== 3-Hydroxybutyric acid ==

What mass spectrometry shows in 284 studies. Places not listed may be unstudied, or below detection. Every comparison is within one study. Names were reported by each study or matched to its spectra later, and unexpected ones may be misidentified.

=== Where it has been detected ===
blood plasma (Homo sapiens) | 39 studies
blood serum (Mus musculus) | 27 studies
liver (Mus musculus) | 25 studies
blood serum (Homo sapiens) | 20 studies
blood plasma (Mus musculus) | 17 studies
heart (Mus musculus) | 11 studies
cecal contents (Mus musculus) | 8 studies
feces (Homo sapiens) | 7 studies
kidney (Mus musculus) | 7 studies
urine (Homo sapiens) | 6 studies
gastrocnemius muscle (Mus musculus) | 6 studies
feces (Mus musculus) | 6 studies
skeletal muscle (Mus musculus) | 6 studies
K562 cells (Homo sapiens) | 5 studies
lung (Mus musculus) | 4 studies
cerebrospinal fluid (Mus musculus) | 4 studies
liver (Rattus norvegicus) | 4 studies
skeletal muscle (Bos taurus) | 3 studies
cerebrospinal fluid (Homo sapiens) | 3 studies
liver (Homo sapiens) | 3 studies
saliva (Homo sapiens) | 3 studies
urine (Mus musculus) | 3 studies
brain (Mus musculus) | 3 studies
cecum (Mus musculus) | 3 studies
heart (Rattus norvegicus) | 3 studies
blood plasma (Rattus norvegicus) | 3 studies
cultured cells (Escherichia coli) | 2 studies
left ventricle (Homo sapiens) | 2 studies
MDA-MB-231 cells (Homo sapiens) | 2 studies
soleus muscle (Mus musculus) | 2 studies
blood (Mus musculus) | 2 studies
spleen (Mus musculus) | 2 studies
retina (Mus musculus) | 2 studies
quadriceps muscle (Mus musculus) | 2 studies
hippocampus (Rattus norvegicus) | 2 studies
right ventricle (Rattus norvegicus) | 2 studies
feces (microbial community with Homo sapiens) | 2 studies
cultured cells (Acinetobacter johnsonii) | 1 study
cultured cells (Acinetobacter radioresistens) | 1 study
shoot (Arabidopsis thaliana) | 1 study
blood serum (Bos indicus) | 1 study
blood plasma (Bos taurus) | 1 study
uterine fluid (Bos taurus) | 1 study
cultured cells (Breviolum minutum) | 1 study
whole animal (Caenorhabditis elegans) | 1 study
L1 larva (Caenorhabditis elegans) | 1 study
duodenum (Canis lupus familiaris) | 1 study
ileum (Canis lupus familiaris) | 1 study
colon (Canis lupus familiaris) | 1 study
rectum (Canis lupus familiaris) | 1 study
biceps femoris muscle (Canis lupus familiaris) | 1 study
long digital extensor muscle (Canis lupus familiaris) | 1 study
MDCK cells (Canis lupus familiaris) | 1 study
mother bulb (Corydalis yanhusuo) | 1 study
son bulb (Corydalis yanhusuo) | 1 study
larva (Danio rerio) | 1 study
liver (Danio rerio) | 1 study
fruit (Eriobotrya japonica) | 1 study
feces (Felis catus) | 1 study
edible part (Fragaria x ananassa) | 1 study
breast (Homo sapiens) | 1 study
armpit skin surface (Homo sapiens) | 1 study
foreskin (Homo sapiens) | 1 study
breast milk (Homo sapiens) | 1 study
blood serum (Homo sapiens with Plasmodium falciparum) | 1 study
feces (Homo sapiens with microbial community) | 1 study
jejunum lumen (Homo sapiens) | 1 study
CAR T cells (Homo sapiens) | 1 study
HOG cells (Homo sapiens) | 1 study
brain organoids (Homo sapiens) | 1 study
midbrain organoids (Homo sapiens) | 1 study
BIN-67 cells (Homo sapiens) | 1 study
cerebellum (Homo sapiens) | 1 study
inferior temporal gyrus (Homo sapiens) | 1 study
rectal tumor (Homo sapiens) | 1 study
red blood cells (Homo sapiens) | 1 study
U2OS cells (Homo sapiens) | 1 study
BT-474 cells (Homo sapiens) | 1 study
pulmonary artery smooth muscle cells (Homo sapiens) | 1 study
MIA PaCa-2 cells (Homo sapiens) | 1 study
blood (Homo sapiens) | 1 study
monocytes (Homo sapiens) | 1 study
HEK293T cells (Homo sapiens) | 1 study
IMR-90 cells (Homo sapiens) | 1 study
right atrium (Homo sapiens) | 1 study
right ventricle (Homo sapiens) | 1 study
PC-3 cells (Homo sapiens) | 1 study
glioma stem cells (Homo sapiens) | 1 study
liver (Macaca fascicularis) | 1 study
blood serum (Macaca fascicularis) | 1 study
hepatic portal vein serum (Macaca fascicularis) | 1 study
pupa (Megachile rotundata) | 1 study
juvenile (Metacarcinus magister) | 1 study
blood plasma (Mirounga angustirostris) | 1 study
gut (Mus musculus) | 1 study
hindbrain (Mus musculus) | 1 study
feces (Mus musculus with Bacteroides acidifaciens) | 1 study
feces (Mus musculus with Clostridia) | 1 study
feces (Mus musculus with Escherichia coli) | 1 study
heart left ventricle (Mus musculus) | 1 study
cecal contents (Mus musculus with Clostridioides difficile) | 1 study
blood serum (Mus musculus with Pseudomonas aeruginosa) | 1 study
tumor interstitial fluid (Mus musculus) | 1 study
CD8+ T cells (Mus musculus) | 1 study
cecal contents (Mus musculus with Clostridium sporogenes) | 1 study
feces (Mus musculus with Clostridium sporogenes) | 1 study
soft tissue sarcoma (Mus musculus) | 1 study
cecal contents (Mus musculus with Bacteroides thetaiotaomicron with Clostridium sporogenes with Escherichia coli) | 1 study
cecal contents (Mus musculus with Bacteroides thetaiotaomicron with Clostridium sporogenes with Escherichia coli with Clostridioides difficile) | 1 study
blood plasma (Mus musculus with Plasmodium chabaudi) | 1 study
brown adipose tissue (Mus musculus) | 1 study
stress erythroid progenitors (Mus musculus) | 1 study
cecum (Mus musculus with Escherichia coli) | 1 study
cecum (Mus musculus with microbial community) | 1 study
heart ventricle (Mus musculus) | 1 study
subcutaneous adipose tissue (Mus musculus) | 1 study
cerebral cortex (Mus musculus) | 1 study
cecal contents (Mus musculus with Eggerthella lenta) | 1 study
large intestine contents (Mus musculus) | 1 study
large intestine contents (Mus musculus with Eggerthella lenta) | 1 study
small intestine contents (Mus musculus) | 1 study
small intestine contents (Mus musculus with Eggerthella lenta) | 1 study
choroid plexus (Mus musculus) | 1 study
dorsal root ganglion (Mus musculus) | 1 study
colon contents (Mus musculus) | 1 study
MEL cells (Mus musculus) | 1 study
small intestine (Mus musculus) | 1 study
colon mucosa (Mus musculus) | 1 study
extraocular muscle (Mus musculus) | 1 study
bladder (Mus musculus) | 1 study
pancreas (Mus musculus) | 1 study
thymus (Mus musculus) | 1 study
tongue (Mus musculus) | 1 study
feces (Mus musculus with Limosilactobacillus reuteri) | 1 study
bronchoalveolar lavage fluid (Mus musculus) | 1 study
extensor digitorum longus muscle (Mus musculus) | 1 study
lung tumor-derived cell lines (Mus musculus) | 1 study
MPNST cell lines (Mus musculus) | 1 study
3T3-L1 cells (Mus musculus) | 1 study
HY15549 cells (Mus musculus) | 1 study
colon (Mus musculus) | 1 study
skeletal muscle (Oryctolagus cuniculus) | 1 study
rumen fluid (Ovis aries) | 1 study
fruit (Phoenix dactylifera) | 1 study
infected red blood cells (Plasmodium falciparum with Homo sapiens) | 1 study
brain (Rattus norvegicus) | 1 study
duodenum (Rattus norvegicus) | 1 study
ileum (Rattus norvegicus) | 1 study
placenta (Rattus norvegicus) | 1 study
blood serum (Rattus norvegicus) | 1 study
esophageal epithelium (Rattus norvegicus) | 1 study
gastrocnemius muscle (Rattus norvegicus) | 1 study
lung (Rattus norvegicus) | 1 study
brown adipose tissue (Rattus norvegicus) | 1 study
white adipose tissue (Rattus norvegicus) | 1 study
urine (Rattus norvegicus) | 1 study
kidney (Rattus norvegicus) | 1 study
right atrium (Rattus norvegicus) | 1 study
blood plasma (Sorex araneus) | 1 study
cultured cells (Streptococcus gordonii) | 1 study
cultured cells (Streptococcus oralis) | 1 study
feces (Sus scrofa) | 1 study
feces (Sus scrofa with Escherichia coli) | 1 study
liver (Sus scrofa) | 1 study
cultured cells (Symbiodinium microadriaticum) | 1 study
tadpole (Xenopus tropicalis) | 1 study
whole tadpole (Xenopus tropicalis) | 1 study
gut (microbial community with Mus musculus) | 1 study
small intestine contents (microbial community with Mus musculus) | 1 study
cecal contents (microbial community with Mus musculus) | 1 study
feces (microbial community with Canis lupus familiaris) | 1 study
cultured cells (microbial community) | 1 study

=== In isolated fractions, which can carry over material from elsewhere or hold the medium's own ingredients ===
cultured cells, culture medium (Escherichia coli) | 2 studies
skeletal muscle, mitochondrial matrix (Mus musculus) | 2 studies
skeletal muscle, extramitochondrial buffer (Mus musculus) | 2 studies
cultured cells, culture medium (Acinetobacter johnsonii) | 1 study
cultured cells, culture medium (Acinetobacter radioresistens) | 1 study
cultured cells, culture medium (Acutalibacter muris) | 1 study
cultured cells, culture medium (Akkermansia muciniphila) | 1 study
cultured cells, culture medium (Bacteroides caecimuris) | 1 study
cultured cells, culture medium (Bifidobacterium animalis) | 1 study
cultured cells, culture medium (Blautia coccoides) | 1 study
cultured cells, culture medium (Clostridium innocuum) | 1 study
cultured cells, culture medium (Eggerthella lenta) | 1 study
cultured cells, culture medium (Enterocloster clostridioformis) | 1 study
cultured cells, culture medium (Enterococcus faecalis) | 1 study
cultured cells, culture medium (Flavonifractor plautii) | 1 study
cardiac fibroblasts, culture medium (Homo sapiens) | 1 study
BT-474 cells, culture medium (Homo sapiens) | 1 study
cultured cells, culture medium (Limosilactobacillus reuteri) | 1 study
cultured cells, culture medium (Muribaculum intestinale) | 1 study
skeletal muscle, mitochondria (Mus musculus) | 1 study
culture medium (Mus musculus) | 1 study
cultured cells, culture medium (Turicimonas muris) | 1 study
reactor water, culture medium (microbial community) | 1 study

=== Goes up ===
mouse 3T3-L1 cells | day 7 of differentiation vs day 0, control siRNA | 5.3× (n=3)
mouse 3T3-L1 cells | dimethyl-α-KG vs none, Idh3b siRNA, day 7 of differentiation | 3× (n=3)
blood plasma of C57BL/6 mice | high-fat diet vs normal diet | 2.5× (n=5)
blood plasma of fasting northern elephant seals | 60 min vs 0 min after glucose tolerance test without GLP-1, late fasting | 1.5× (n=5)
plasma of 1-year-old rats | human amylin transgenic (HIP) vs wild type | 2.8× (n=10)
fasting blood plasma of obese women | type 2 diabetes vs non-diabetic, both obese | 2.3× (n=12)
blood plasma of healthy adults with overweight or obesity | saline placebo infusion 4 h vs before infusion | 3.2× (n=10)
blood plasma of healthy adults with overweight or obesity | low-dose glucagon infusion 71 h vs before infusion | 2.9× (n=11)
blood plasma of healthy adults with overweight or obesity | high-dose glucagon infusion 71 h vs before infusion | 8.4× (n=10)
blood plasma of healthy adults with overweight or obesity | low-dose glucagon vs placebo, both at 71 h of infusion | 4.1× (n=10)
blood plasma of healthy adults with overweight or obesity | high-dose glucagon vs placebo, both at 71 h of infusion | 8.3× (n=10)
fasting blood plasma of adult humans | type 2 diabetes vs healthy control | 2.3× (n=30)
blood plasma of adult humans | lung squamous cell carcinoma vs healthy controls | 2.1× (n=31)
blood plasma of untrained adult men in the moderate-intensity exercise arm | 3 h after moderate-intensity exercise vs before exercise | 8.4× (n=9)
blood plasma of untrained adult men in the sprint-interval exercise arm | 3 h after sprint-interval exercise vs before exercise | 3.8× (n=10)
serum of Brahman calves | 4 days after weaning vs at weaning, in temperamental female calves | 1.8× (n=5)
serum of 15-month-old male mice | 16 h fast vs fed, wild type | 12× (n=6)
serum of 15-month-old male mice | 4 h fast vs fed, wild type | 3.9× (n=6)
serum of 15-month-old male mice | 16 h fast vs fed, SIRT1 overexpression | 7× (n=7)
serum of 15-month-old male mice | 16 h fast vs fed, SIRT6 overexpression | 5.9× (n=6); this study has 2 more such comparisons
serum of adult male mice | 24 h fasted vs fed, both saline-treated | 2.1× (n=4)
serum of human females | anorexia nervosa vs healthy | 2.5× (n=70)
serum of adult mice | fasted vs fed in TgL mice after tamoxifen | 15× (n=4)
serum of male student race-walking athletes | immediately after race walk vs before race walk | 4.3× (n=19)
serum of adults | type 2 diabetes mellitus vs healthy control | 2.1× (n=100)
serum of male C57BL/6 STAM-model mice at 7 weeks of age | STZ plus high-fat diet (STAM) vs control at 7 weeks of age | 30× (n=5)
brain of 1-year-old rats | HIP human amylin transgenic vs wild type | 3.1× (n=10)
bronchoalveolar lavage fluid of adult male C57BL/6 mice | bleomycin (1 week) vs saline | 4.9× (n=6)
human BT-474 breast cancer cells (intracellular metabolites) | 40 uM Fasnall vs untreated | 1.6× (n=3)
human BT-474 breast cancer cells (intracellular metabolites) | 5 mM dimethylmalonate vs untreated | 1.6× (n=3)
cecal contents of 129S1/SvImJ mice | metronidazole vs placebo, both on high-fat diet | 16× (n=4)
cecal contents of 129S1/SvImJ mice | vancomycin vs placebo, both on high-fat diet | 9.8× (n=4)
cecal contents of 129S6/SvEvTac mice | metronidazole vs placebo, both on high-fat diet | 18× (n=4)
cecal contents of 129S6/SvEvTac mice | vancomycin vs placebo, both on high-fat diet | 13× (n=4); this study has 2 more such comparisons
cecal content of cefoperazone-treated adult C57BL/6 mice | 30 h after C. difficile challenge vs before challenge | 2× (n=7)
cecal contents of adult male Swiss Webster mice | conventional microbiota vs germ-free | 8.7× (n=3)
cecal contents of specific-pathogen-free female BALB/c mice | fiber-rich diet vs fiber-free diet | 5.1× (n=4)
cecal contents of BALB/c mice colonized with a 14-member synthetic human gut microbiota vs cecal contents of germ-free BALB/c mice | 14SM colonization vs germ-free, both on fiber-free diet | 2.9× (n=4)
cecal contents of BALB/c mice colonized with a 14-member synthetic human gut microbiota vs cecal contents of germ-free BALB/c mice | 14SM colonization vs germ-free, both on fiber-rich diet | 5.1× (n=4)
cecum tissue of 8-week-old female C57BL/6J mice | tributyrin gavage vs mock gavage, both with ampicillin | 7.3× (n=5)
cerebral cortex of 6-9 week old mice | 24 h fasting vs fed, in wild-type mice | 4.6× (n=10)
cerebral cortex of 6-9 week old mice | 24 h fasting vs fed, in neuron-specific Depdc5 knockout mice | 4.7× (n=10)
colon tissue of TIGAR-floxed mice | intestinal epithelium-specific TIGAR knockout vs wild type, both with DSS | 2.2× (n=3)
culture supernatant of Clostridium innocuum grown anaerobically in modified BHI broth vs uninoculated modified BHI broth processed like culture supernatants | Clostridium innocuum culture vs uninoculated medium | 1.6× (n=4)
culture supernatant of Enterocloster clostridioformis grown anaerobically in modified BHI broth vs uninoculated modified BHI broth processed like culture supernatants | Enterocloster clostridioformis culture vs uninoculated medium | 1.5× (n=4)
gastrocnemius muscle of 11-week-old male C57BL/6J mice | FoxO1 transgenic vs wild type | 1.7× (n=4)
gastrocnemius muscle of 4-month-old male C57BL/6J mice | 48 h fasting vs control | 4.6× (n=4)
heart tissue of 1-year-old rats | human amylin transgenic (HIP) vs wild type | 12× (n=8)
hearts of young adult (10-week-old) male C57BL/6J mice | LPS (3 mg/kg, 18 h) vs sham control | 2.9× (n=6)
heart of male C57BL/6NCrl mice | 24-month-old vs 3-month-old | 1.7× (n=7)
mouse HY15549 iSNAT2 KPC pancreatic cancer cells (endogenous Slc38a2 deleted, dox-inducible human SLC38A2) | SNAT2 knockout (no doxycycline) vs SNAT2 re-expressed (doxycycline) | 3.3× (n=5)
whole 7-day-old zebrafish larvae | ndufs2-/- vs wild type | 10× (n=3)
liver of 1-year-old rats | human amylin transgenic (HIP) vs wild type | 5× (n=10)
liver of adult male C57BL/6J mice | 24 h fasted vs fed, both saline-treated | 6.5× (n=4)
lungs of 10-week-old female WT C57BL/6J mice | ozone (2 ppm, 3 h) vs room air in WT mice | 1.8× (n=8)
mother bulbs of field-grown Corydalis yanhusuo | maturity period vs expansion period | 2.1× (n=3)
right ventricular free wall of adult male rats | monocrotaline with vehicle vs control | 1.7× (n=10)
extramitochondrial buffer of isolated skeletal muscle mitochondria from C57BL/6J mice | rotenone and malonate added to 9 uM palmitate vs 9 uM palmitate alone, both at 20 min | 2.3× (n=5)

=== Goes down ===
mouse 3T3-L1 cells | Idh3b siRNA vs control siRNA, day 7 of differentiation | 3.9× (n=3)
blood plasma of fasting northern elephant seals | 30 min vs 0 min of insulin infusion, early fasting | 2.8× (n=5)
blood plasma of fasting northern elephant seals | 60 min vs 0 min of insulin infusion, late fasting | 34× (n=4)
blood plasma of fasting northern elephant seals | 120 min vs 0 min of insulin infusion, late fasting | 10× (n=5)
plasma of healthy adults in a crossover eating-schedule trial | 2 h after mixed meal vs fasting, first eating-schedule group | 2.8× (n=14)
plasma of healthy adults in a crossover eating-schedule trial | 2 h after mixed meal vs fasting, second eating-schedule group | 3× (n=15)
serum of specific-pathogen-free female BALB/c mice | fiber-rich diet vs fiber-free diet | 6.1× (n=4)
serum of adult male CD2F1 mice bearing C26 colon carcinoma tumors | ad libitum vs isocaloric feeding, both non-cachectic C26 | 6.9× (n=10)
cecal content of cefoperazone-treated adult C57BL/6 mice | 12 h after C. difficile challenge vs before challenge | 5.1× (n=7)
luminal contents of the cecum of C57BL/6 mice | amoxicillin vs vehicle | 6.7× (n=6)
cecal contents of germ-free BALB/c mice | fiber-rich vs fiber-free diet, both germ-free | 4.7× (n=4)
fresh cerebrospinal fluid of CD-1 mice vs fresh cerebrospinal fluid of adult CD-1 mice | embryonic (E14.5) CSF vs adult female CSF, both fresh | 2.3× (n=4)
fresh cerebrospinal fluid of CD-1 mice vs fresh cerebrospinal fluid of adult CD-1 mice | embryonic (E14.5) CSF vs adult male CSF, both fresh | 2.4× (n=4)
luminal contents of the colon of C57BL/6 mice | amoxicillin vs vehicle | 2.5× (n=5)
culture supernatant of Flavonifractor plautii grown anaerobically in modified BHI broth vs uninoculated modified BHI broth processed like culture supernatants | Flavonifractor plautii culture vs uninoculated medium | 4.9× (n=4)
luminal contents of the distal small intestine of C57BL/6 mice | amoxicillin vs vehicle | 3.4× (n=6)
feces of germ-free C57BL/6 mice | Escherichia coli colonization vs germ-free | 2.5× (n=3)
feces of female C57BL/6J mice bearing subcutaneous tumors | high-cellulose purified diet with 1.9% inulin vs low-fiber purified diet, both with anti-PD-1 | 1.8× (n=6)
feces of female C57BL/6J mice bearing subcutaneous tumors | high-cellulose purified diet with 8% inulin vs low-fiber purified diet, both with anti-PD-1 | 2.1× (n=6)
heart tissue of mice | SLU-PP-915 vs vehicle, both after transverse aortic constriction | 17× (n=5)
heart tissue of mice | SLU-PP-915 vs vehicle, both after sham surgery | 23× (n=4)
L1 larvae of Caenorhabditis elegans overexpressing RSP-6 | raga-1 RNAi vs empty vector RNAi, in RSP-6 overexpressing animals | 1.5× (n=3)
liver of adult mice | Klb knockout vs wild type, both ad libitum fed | 1.7× (n=4)
retinas of postnatal day 10 C57BL/6J mice | streptozotocin-induced hyperglycemia vs vehicle control | 2.2× (n=6)
right ventricular free wall of adult male rats | SC144 vs vehicle, both in monocrotaline rats | 2.1× (n=10)
whole stage 41-43 Xenopus tropicalis tadpoles | 2-deoxyglucose injection vs tracer-only injection | 1.9× (n=4)
whole stage 41-43 Xenopus tropicalis tadpoles | g6pdi vs DMSO | 2.1× (n=3)
uterine fluid of Holstein dairy cows | cows with metritis vs matched cows without metritis, on the day of metritis diagnosis | 1.7× (n=52)
whole Caenorhabditis elegans worms | fasting for 4 hours vs fed ad libitum | 7.3× (n=3)

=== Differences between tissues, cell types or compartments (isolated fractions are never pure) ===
Corydalis yanhusuo | son bulb vs mother bulb, expansion period | 1.7× higher (n=3)
Mus musculus | tumor interstitial fluid vs plasma | 1.8× lower (n=14)